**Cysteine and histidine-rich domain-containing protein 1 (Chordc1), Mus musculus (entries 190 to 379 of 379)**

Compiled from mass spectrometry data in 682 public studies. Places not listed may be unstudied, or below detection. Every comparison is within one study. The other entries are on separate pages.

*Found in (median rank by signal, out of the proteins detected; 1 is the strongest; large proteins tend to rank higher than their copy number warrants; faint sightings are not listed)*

- glomerulus [#1900 of 5300 (2 studies, 1800 to 2000)]
- skeletal muscle [#1600 of 3600 (13 studies, middle half 1300 to 1900)]
- cerebellum [#1800 of 4500 (10 studies, middle half 1400 to 2200)]
- paw skin [#2200 of 6900 (2 studies, 2100 to 2300)]
- cortex [#1500 of 3400 (4 studies, 1100 to 3500)]
- Hepa 1-6 cells [#2100 of 6100 (2 studies, 1900 to 2200)]
- cortical thymic epithelial cells [#1400 of 2900 (1 study)]
- pancreatic islets [#2000 of 5900 (5 studies, 1300 to 4200)]
- right ventricle [#1900 of 5000 (2 studies, 1200 to 2500)]
- blood basophils [#1600 of 3700 (1 study)]
- small intestine [#2100 of 6000 (2 studies, 1800 to 2300)]
- lung [#2000 of 5800 (15 studies, middle half 1600 to 2700)]
- ileum [#1700 of 3800 (2 studies, 1100 to 2200)]
- cecum [#1800 of 4200 (1 study)]
- splenic red pulp macrophages [#2200 of 6400 (1 study)]
- peritoneal exudate cells [#1900 of 4700 (1 study)]
- bone marrow-derived dendritic cells [#1500 of 3200 (1 study)]
- gastrocnemius muscle [#1700 of 3800 (4 studies, 1500 to 1900)]
- pancreatic cancer organoids [#2000 of 5100 (1 study)]
- colon [#1600 of 3400 (9 studies, middle half 1300 to 2100)]
- intestine [#2100 of 6000 (4 studies, 1500 to 5200)]
- stomach [#2400 of 7700 (3 studies, 2100 to 3700)]
- macrophages [#2100 of 5500 (2 studies, 1800 to 2300)]
- gonadal adipose tissue [#2200 of 6400 (1 study)]
- mixed forebrain culture [#1600 of 3300 (1 study)]
- jejunum [#2100 of 5400 (3 studies, 1900 to 2600)]
- epididymal white adipose tissue [#2100 of 5500 (4 studies, 1100 to 3700)]
- kidney abscess (Mus musculus with Staphylococcus aureus) [#1300 of 2100 (1 study)]
- kidney medullary cells [#1800 of 4200 (1 study)]
- kidney [#2000 of 5200 (22 studies, middle half 1700 to 2500)]
- visceral adipose tissue [#2300 of 6300 (2 studies, 2200 to 2300)]
- liver endothelial cells [#1800 of 4100 (1 study)]
- retina [#1900 of 4500 (9 studies, middle half 1800 to 2600)]
- motor cortex [#1300 of 2100 (1 study)]
- Pfa1 cells [#1800 of 4100 (1 study)]
- left atrium [#2100 of 5300 (2 studies, 1100 to 3100)]
- alveolar macrophages [#1800 of 4000 (1 study)]
- soleus muscle [#2000 of 4800 (5 studies, 1100 to 2600)]
- right atrium [#2200 of 5500 (2 studies, 1200 to 3100)]
- distal colon [#2300 of 6000 (1 study)]
- muscle-tendon junction [#1700 of 3400 (1 study)]
- large intestine [#2500 of 7300 (1 study)]
- CT26 cells [#1400 of 2100 (1 study)]
- colon epithelial cells [#2300 of 5800 (4 studies, 820 to 3500)]
- brown adipose tissue [#2000 of 4700 (8 studies, middle half 1800 to 2700)]
- forebrain excitatory neurons [#2100 of 4700 (1 study)]
- forearm bone [#2400 of 6400 (1 study)]
- cortical neurons [#2200 of 5500 (7 studies, 1500 to 3200)]
- neural progenitor cells [#2100 of 4600 (2 studies, 790 to 3400)]
- skin [#2200 of 5400 (2 studies, 1500 to 3000)]
- hepatocytes [#2300 of 5800 (4 studies, 2000 to 4300)]
- kidney glomerulus [#2900 of 8800 (1 study)]
- tibialis anterior muscle [#1700 of 3000 (1 study)]
- primary hepatocytes [#2200 of 4900 (2 studies, 2100 to 2200)]
- glomerular endothelial cells [#2000 of 4000 (1 study)]
- hippocampal neurons [#2700 of 7300 (2 studies, 2600 to 2800)]
- calvaria [#2100 of 4600 (1 study)]
- pelvis [#2500 of 6100 (1 study)]
- gonadal white adipocytes [#2800 of 7600 (1 study)]
- glomeruli [#3200 of 9700 (1 study)]
- femur [#2500 of 6200 (1 study)]
- proximal colon [#2500 of 5900 (1 study)]
- heart [#2100 of 4200 (26 studies, middle half 1500 to 2400)]
- subcutaneous adipose tissue [#2600 of 6200 (2 studies)]
- spinal cord stem cell cultures [#2300 of 4900 (1 study)]
- neural retina [#2700 of 6200 (2 studies, 1900 to 3400)]
- astrocytes [#2800 of 6800 (2 studies, 2000 to 3600)]
- synovial fluid cells [#1900 of 3100 (1 study)]
- cortical cultures (Mus musculus with Human alphaherpesvirus 1) [#2200 of 4100 (1 study)]
- mast cells [#2800 of 6600 (1 study)]
- peritoneal mast cells [#2400 of 4700 (1 study)]
- brain endothelial cells [#2300 of 4300 (5 studies, 1500 to 2800)]
- circle of Willis [#2200 of 4000 (1 study)]
- sublingual gland [#2200 of 3900 (1 study)]
- neural stem cells [#2300 of 4000 (3 studies, 1100 to 2400)]
- pancreatic epithelial cells [#2600 of 5400 (1 study)]
- left ventricle [#2500 of 4900 (4 studies, 1300 to 3100)]
- MIN6 cells [#2700 of 5600 (2 studies, 1300 to 4100)]
- mesangial cells [#2200 of 3500 (1 study)]
- submandibular gland [#2300 of 3900 (1 study)]
- heart infarct border zone [#2000 of 2900 (1 study)]
- tendon [#2300 of 3600 (1 study)]
- hippocampal CA pyramidal cell layer [#2400 of 3800 (1 study)]
- forepaw [#2300 of 3500 (1 study)]
- small intestine epithelium [#2500 of 4200 (2 studies, 2000 to 3000)]
- subcutaneous white adipose tissue [#3000 of 6100 (3 studies, 2300 to 3500)]
- hepatoma cells [#3700 of 8600 (1 study)]
- KP-1 cells [#2400 of 3600 (1 study)]
- colon (Mus musculus with Citrobacter rodentium) [#2700 of 4700 (1 study)]
- hippocampal graft (Homo sapiens with Mus musculus) [#3500 of 7600 (1 study)]
- dentate gyrus granule cell layer [#2400 of 3700 (1 study)]
- intestinal epithelial cells [#3400 of 7300 (1 study)]
- GT1-7 cells [#2500 of 3700 (1 study)]
- kidney tubules [#3200 of 6100 (2 studies, 2900 to 3400)]
- C2C12 myotubes [#2500 of 3800 (3 studies, 2200 to 4400)]
- dentate gyrus [#2800 of 4700 (1 study)]
- nucleus pulposus [#2700 of 4300 (1 study)]
- cortical cultures [#2700 of 4200 (1 study)]
- aorta [#2900 of 4600 (2 studies, 2700 to 3100)]
- activated CD4+ T cells [#3000 of 4400 (1 study)]

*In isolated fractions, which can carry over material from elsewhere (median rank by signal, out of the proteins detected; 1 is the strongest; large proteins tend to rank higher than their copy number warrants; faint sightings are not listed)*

- MC38 cells, culture medium [#170 of 1800 (1 study)]
- T-cell blasts, exosomes [#330 of 3100 (1 study)]
- blood plasma, extracellular vesicles [#240 of 1500 (1 study)]
- embryonic fibroblasts, cytoplasm [#460 of 2000 (1 study)]
- brain endothelial cells, extracellular vesicles [#740 of 4900 (1 study)]
- hippocampus, cytosol [#940 of 7800 (1 study)]
- gastrocnemius muscle, soluble fraction [#740 of 4300 (1 study)]
- pancreatic cancer cells, culture medium [#620 of 2800 (1 study)]
- primary myoblasts, cytoplasm [#740 of 3800 (1 study)]
- cerebral cortex, cytosol [#1100 of 8200 (1 study)]
- cortical neuron neurites, neurites [#830 of 4500 (1 study)]
- embryonic stem cells, cytosol [#730 of 3300 (1 study)]
- MH-S cells, extracellular vesicles [#960 of 4300 (1 study)]
- bone marrow, cytoplasm [#1300 of 7300 (1 study)]
- mesothelial cells, cytosol [#980 of 4200 (1 study)]
- C2C12 cells, cytoplasm [#1300 of 6900 (1 study)]
- inferior colliculus, synaptosome-enriched P2 fraction [#1100 of 4700 (1 study)]
- T-cell blasts, T-cell immunological synaptosomes [#940 of 3300 (1 study)]
- brain, synaptoneurosomes [#1100 of 4300 (1 study)]
- cortical neuron soma, soma [#1300 of 5800 (1 study)]
- lung, nuclear extract [#1600 of 7400 (1 study)]
- brain microvessels, microvascular fragments [#1700 of 9100 (1 study)]
- small intestinal epithelial cells, cytosol [#1300 of 4900 (1 study)]
- liver, nuclear extract [#1600 of 6500 (1 study)]
- liver, cytoplasm [#1600 of 6600 (1 study)]
- cerebral cortex, synaptosomes [#2000 of 8100 (1 study)]
- heart left ventricle, soluble fraction [#1600 of 5500 (1 study)]
- striatum, synaptosomes [#2100 of 7800 (1 study)]
- hippocampus, synaptosomes [#2200 of 8100 (1 study)]
- kidney, nuclear extract [#2100 of 7200 (1 study)]
- bone marrow, membranes [#2500 of 8900 (1 study)]
- cerebral cortex, synaptoneurosomes [#2500 of 8600 (1 study)]

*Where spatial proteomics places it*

- actin-binding proteins [cortical neurons, primary neurons]
- cytosol [E14TG2a cells]
- cytoplasm [liver]

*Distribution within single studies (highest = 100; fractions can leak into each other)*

- 1-cell embryo 100, metaphase II oocytes 99, germinal vesicle oocytes 98, 2-cell embryo 84, down to blastocyst 31
- thymus 100, spleen 43, lung 7
- BV-2 cells 100, cultured microglia 62, microglia 25
- dorsal spinal cord 100, dorsal root ganglion 85, sciatic nerve 75, paw skin 42
- fractions of neural stem cells: cytosol 100, whole 57, nucleus 10

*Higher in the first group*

- LPS + IL-4 stimulation vs naive [primary B cells from mouse lymph nodes, activated in culture]: 1.7x (n=3)
- activated vs naive [primary B cells from mouse lymph nodes]: 2x (n=3)
- LPS and IL-4 (24 h) vs naive [CD19+ B cells sorted from lymph nodes of adult C57BL/6 mice]: 2x (n=3)
- anti-CD40 (40 h) vs naive [B cells purified from lymph nodes of adult C57BL/6 mice]: 1.5x (n=3)
- anti-CD40 + IL-4 (40 h) vs naive [B cells purified from lymph nodes of adult C57BL/6 mice]: 1.7x (n=3)
- anti-IgM (40 h) vs naive [B cells purified from lymph nodes of adult C57BL/6 mice]: 1.9x (n=3)
- anti-IgM + anti-CD40 (40 h) vs naive [B cells purified from lymph nodes of adult C57BL/6 mice]: 2x (n=3); this study has 2 more such comparisons
- LPS (48 h) vs untreated, wild type [bone marrow-derived macrophages from mice]: 1.8x (n=3)
- insulin glargine vs vehicle, in Atm knockout [cerebellum of adult mice]: 1.7x (n=3)
- 4 weeks vs 1 week of age [liver of C57BL/6J mice]: 1.9x (n=10)
- Neisseria OMVs (50 µg/mL, 24 h) vs PBS [mouse macrophages in culture]: 1.6x (n=3)
- monocytic MDSC vs TAM [purified monocytic myeloid-derived suppressor cells differentiated ex vivo from bone marrow of C57BL/6 mice vs ex vivo differentiated bone marrow-derived myeloid cells of C57BL/6 mice cultured in B16F0-MCSF conditioned medium]: 11x (n=3)
- valinomycin with oleic acid vs valinomycin alone [mouse NIH-3T3 fibroblasts]: 1.9x (n=3)
- IFN-γ activation vs resting [phagosomes isolated from RAW264.7 mouse macrophages]: 2.1x (n=3)
- early pachytene vs zygotene spermatocytes [sorted male germ cells from mouse testis]: 1.6x (n=3)

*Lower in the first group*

- blastocyst vs full-grown oocyte [blastocysts from C57BL/6J female x PWK/PhJ male mice, cultured in vitro from 8-cell embryos vs full-grown oocytes of C57BL/6J female mice]: 2.5x (n=2)
- mTOR inhibitor (5 days) vs normal E4.5 [single pre-implantation mouse embryos]: 1.5x (n=4)
- wild-type C. rodentium-attached cells (6 dpi) vs uninfected [EpCAM+ colonic epithelial cells sorted from distal colon of C57BL/6 mice]: 1.6x (n=3)
- CRM12 C. rodentium-attached cells (6 dpi) vs uninfected [EpCAM+ colonic epithelial cells sorted from distal colon of C57BL/6 mice]: 1.6x (n=3)
- Beng50 vs untreated, wild-type cells [cultured mouse cells with wild-type ZNG1]: 1.8x (n=4)
- ZNG1 mutant vs wild type, both with Beng50 [cultured mouse cells with mutant ZNG1 vs cultured mouse cells with wild-type ZNG1]: 1.8x (n=4)
- CYLD-deficient vs wild-type, day 3 of reprogramming [mouse embryonic fibroblasts and early iPSC colonies during reprogramming with Yamanaka factors]: 2.1x (n=3)
- CYLD-deficient vs wild-type, day 4 of reprogramming [mouse embryonic fibroblasts and early iPSC colonies during reprogramming with Yamanaka factors]: 2.4x (n=3)
- COX10 knockout vs wild type [gastrocnemius muscle of adult male mice]: 2x (n=3)
- day 4 neutrophils vs day 0 progenitors, control cells [neutrophils differentiated from mouse Hoxb8 cells for 4 days vs mouse Hoxb8 cell-derived progenitors, before differentiation]: 2.1x (n=3)
- LPS (6 h) vs untreated, in MARCKS knockout cells [immortalized mouse macrophages with CRISPR MARCKS knockout]: 1.6x (n=3)
- Apc/Smad4 intestinal cancer cachexia vs wild-type littermates, females [liver of C57BL/6N-background mice]: 1.7x (n=2)
- liver-specific Lonp1 knockout vs wild type [liver of mice]: 1.6x (n=3)
- 32 °C vs 37 °C, both in 350 mOsm/l medium [quiescent primary lung fibroblasts from mice, grown to confluence in culture]: 1.5x (n=2)
- Ube2h conditional knockout (Vav1-Cre) vs wild type [sorted blood reticulocytes of mice]: 1.4x (n=3)

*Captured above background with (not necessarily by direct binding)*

- microcystin-LR beads vs empty beads, double knockout cells [microcystin-LR bead pull-downs from mouse embryonic fibroblasts]: 2.1x (n=3)

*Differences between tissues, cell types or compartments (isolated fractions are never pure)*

- isolated brain endothelial cells vs full brain tissue [Mus musculus]: 2.3x lower (n=4)
- cerebellum vs hippocampus, males [Mus musculus synaptic membranes]: 1.9x higher (n=4)
- kidney vs brain [Mus musculus]: 1.4x lower (n=2)
- kidney vs liver, ZT7 [Mus musculus nuclear extract]: 1.7x lower (n=3)
- nucleus vs whole cell input [mouse neural stem cells]: 5.4x lower (n=4)
- nucleus vs cytosol [mouse neural stem cells]: 10x lower (n=4)
- preCFU-E vs preMegE, both wild type [Mus musculus]: 1.6x higher (n=3)
- exosomes vs parental cell lysate [Mus musculus T-cell blasts]: 11x higher (n=3)
- exosomes vs parental cell lysate [Mus musculus T-cell blasts]: 1.6x higher (n=3)
- thymus vs spleen [Mus musculus]: 2x higher (n=3)

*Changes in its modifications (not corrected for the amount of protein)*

- S137 phosphorylation (Q9D1P4): HBSS starvation (1 h) vs fed DMEM, in ULK1-re-expressing cells [ULK1/ULK2 double knockout mouse embryonic fibroblasts]: 1.8x higher (n=5)
- S137 phosphorylation (Q9D1P4): human ULK1 re-expression vs vector control, both starved in HBSS [ULK1/ULK2 double knockout mouse embryonic fibroblasts]: 3.9x higher (n=5)
- S139 phosphorylation (Q9D1P4): JAK2 V617F vs wild-type JAK2, both untreated [mouse Ba/F3 pro-B cells expressing JAK2]: 2.3x higher (n=4)
- S139 phosphorylation (Q9D1P4): HBSS starvation (1 h) vs fed DMEM, in ULK1-re-expressing cells [ULK1/ULK2 double knockout mouse embryonic fibroblasts]: 1.6x higher (n=5)
- S139 phosphorylation (Q9D1P4): pilocarpine-induced status epilepticus vs mock treatment, both 4 h after, diazepam given to both [hippocampus of adult male C57BL/6N mice]: 2.8x higher (n=4)
- T47 phosphorylation (Q9D1P4): Fgfr2 lacking exon 18 overexpression vs GFP [mouse NMuMG mammary epithelial cells stably expressing the indicated construct]: 1.6x lower (n=4)
- T47 phosphorylation (Q9D1P4): Fgfr2 lacking exon 18 vs full-length Fgfr2 [mouse NMuMG mammary epithelial cells stably expressing the indicated construct]: 1.5x lower (n=4)
- T47 phosphorylation (Q9D1P4): Fgfr2 lacking exon 18 fused to Bicc1 vs full-length Fgfr2 fused to Bicc1 [mouse NMuMG mammary epithelial cells stably expressing the indicated construct]: 1.7x lower (n=3)